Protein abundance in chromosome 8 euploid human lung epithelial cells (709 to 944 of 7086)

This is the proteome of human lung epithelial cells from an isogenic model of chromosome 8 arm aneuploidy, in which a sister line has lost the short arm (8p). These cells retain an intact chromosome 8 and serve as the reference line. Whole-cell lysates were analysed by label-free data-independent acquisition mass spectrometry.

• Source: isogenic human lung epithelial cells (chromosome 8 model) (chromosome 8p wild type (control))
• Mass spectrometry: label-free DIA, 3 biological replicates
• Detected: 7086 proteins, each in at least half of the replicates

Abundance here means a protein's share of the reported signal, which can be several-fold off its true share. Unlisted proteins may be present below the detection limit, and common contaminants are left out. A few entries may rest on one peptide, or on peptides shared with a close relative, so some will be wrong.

ATP1B3: 0.03%; HNRNPF: 0.03%; EIF5: 0.03%; NOP56: 0.029%; SARS1: 0.029%; SGTA: 0.029%; NAXE: 0.029%; MARCKS: 0.029%; CMPK1: 0.029%; ACTR1B: 0.029%; ABCF1: 0.029%; ATP1B1: 0.029%; CYC1: 0.029%; PSMF1: 0.029%; PGM2: 0.029%; FKBP10: 0.029%; FBL: 0.029%; MYBBP1A: 0.029%; NUMA1: 0.029%; RPS28: 0.029%; ITGA2: 0.029%; CALD1: 0.029%; ATOX1: 0.029%; HLA-C: 0.029%; SF1: 0.029%; PSMD11: 0.029%; TPD52L2: 0.029%; HK1: 0.029%; ANXA11: 0.028%.
TTLL12: 0.028%; PSMC5: 0.028%; SPTAN1: 0.028%; OLA1: 0.028%; CAPNS1: 0.028%; PSMC4: 0.028%; C1orf167: 0.028%; RRM2: 0.028%; SEPTIN7: 0.028%; PDLIM5: 0.028%; C11orf98: 0.028%; BZW1: 0.028%; GLRX3: 0.028%; EMD: 0.028%; DEK: 0.028%; SPTBN1: 0.028%; ENSA: 0.028%; IGF2BP1: 0.028%; VPS35: 0.028%; NHERF1: 0.028%; CDC37: 0.028%; SNX3: 0.028%; EFHD2: 0.028%; AFG3L2: 0.028%; PTPA: 0.028%; SH3GL1: 0.028%; H1-0: 0.028%; PTPN1: 0.028%; PSMD12: 0.027%.
CORO1B: 0.027%; TIMM13: 0.027%; ESYT1: 0.027%; ATP5F1C: 0.027%; RBM14: 0.027%; SUMO3: 0.027%; NPEPPS: 0.027%; FDPS: 0.027%; AIMP2: 0.027%; IL18: 0.027%; CLTA: 0.027%; MAGOHB: 0.027%; RRBP1: 0.027%; KPNA6: 0.027%; YME1L1: 0.027%; CAPN2: 0.027%; ACTR2: 0.027%; MRPL12: 0.027%; MCM4: 0.027%; ENO3: 0.027%; DNM1L: 0.027%; PDXK: 0.027%; OAT: 0.027%; HMGCS1: 0.027%; PSMD14: 0.027%; VAT1: 0.027%; COPB2: 0.027%; PSMD5: 0.027%; MKI67: 0.027%.
CYB5B: 0.027%; HEXB: 0.027%; TMX1: 0.026%; MX1: 0.026%; PSMD7: 0.026%; TOMM34: 0.026%; EIF3M: 0.026%; CDH1: 0.026%; RPN2: 0.026%; TOMM40: 0.026%; FDFT1: 0.026%; GNAI2: 0.026%; YARS1: 0.026%; TXNL1: 0.026%; DYNLRB1: 0.026%; CDKN2A: 0.026%; KPNA3: 0.026%; CPNE3: 0.026%; QARS1: 0.026%; LIMA1: 0.026%; MVP: 0.026%; ASS1: 0.026%; SDHA: 0.026%; GSR: 0.026%; PSMA3: 0.026%; RPL36A: 0.026%; PARP1: 0.026%; ADSS2: 0.026%; RAB2A: 0.026%.
PLCH1: 0.026%; TUBAL3: 0.026%; CAPZA2: 0.026%; PPME1: 0.026%; ALYREF: 0.026%; ECHS1: 0.026%; SLC25A6: 0.026%; ATP5ME: 0.026%; AHCTF1: 0.025%; ANXA4: 0.025%; CTNND1: 0.025%; PREP: 0.025%; HNRNPH3: 0.025%; TMED10: 0.025%; SSR4: 0.025%; VARS2: 0.025%; DDX60: 0.025%; LSM5: 0.025%; NDUFS3: 0.025%; EIF1: 0.025%; HDAC1: 0.025%; EPRS1: 0.025%; PPIF: 0.025%; LAMC2: 0.025%; PABPN1: 0.025%; DCXR: 0.025%; MTCH2: 0.025%; COPB1: 0.025%; MVD: 0.025%.
PGAM5: 0.025%; CYB5R3: 0.025%; TLN1: 0.025%; EPPK1: 0.025%; PDCD5: 0.025%; LUC7L2: 0.025%; DRG1: 0.025%; ARCN1: 0.025%; API5: 0.025%; SEC61A1: 0.025%; VDAC3: 0.025%; PSME2: 0.024%; ATP5PO: 0.024%; DPM1: 0.024%; COPA: 0.024%; ACTR1A: 0.024%; SNRPA1: 0.024%; TPM1: 0.024%; EIF3F: 0.024%; DCTPP1: 0.024%; VPS4B: 0.024%; MAPK1: 0.024%; POU6F2: 0.024%; BAG3: 0.024%; RHOC: 0.024%; DYNLL1: 0.024%; TRA2B: 0.024%; LONP1: 0.024%; OGDH: 0.024%.
OCIAD2: 0.024%; NAPRT: 0.024%; CSRP1: 0.024%; POLR2A: 0.024%; SNRPE: 0.024%; RECQL: 0.024%; IPO7: 0.024%; DDX1: 0.024%; ATP5MF: 0.024%; SLC25A1: 0.024%; TSN: 0.024%; PSMD3: 0.024%; EIF2AK2: 0.024%; MCM6: 0.024%; CYFIP1: 0.024%; CKB: 0.024%; HSD17B10: 0.024%; VPS26A: 0.024%; GFM1: 0.024%; BAIAP2: 0.024%; ITGA3: 0.024%; LARS1: 0.024%; KHDRBS1: 0.024%; UBE2I: 0.024%; ERO1A: 0.023%; DNAJB1: 0.023%; PSMC1: 0.023%; UBQLN1: 0.023%; GSPT2: 0.023%.
OAS3: 0.023%; WDR77: 0.023%; ARHGAP1: 0.023%; CEPT1: 0.023%; ERP29: 0.023%; CAVIN1: 0.023%; IDH3A: 0.023%; UQCRFS1: 0.023%; ITGB1: 0.023%; ADRM1: 0.023%; EIF4G2: 0.023%; PSAT1: 0.023%; PPP1R14B: 0.023%; CHMP4B: 0.023%; CLIC4: 0.023%; ARIH2: 0.023%; HMGB3: 0.023%; UQCRC2: 0.023%; H6PD: 0.023%; SDC1: 0.023%; CSNK1A1: 0.023%; NUDT21: 0.023%; F11R: 0.023%; TXNRD1: 0.023%; LSM3: 0.023%; UCHL3: 0.023%; SEC61G: 0.023%; PRPS2: 0.023%; PFDN2: 0.023%.
RBM12: 0.023%; RNPS1: 0.023%; ADK: 0.022%; PBDC1: 0.022%.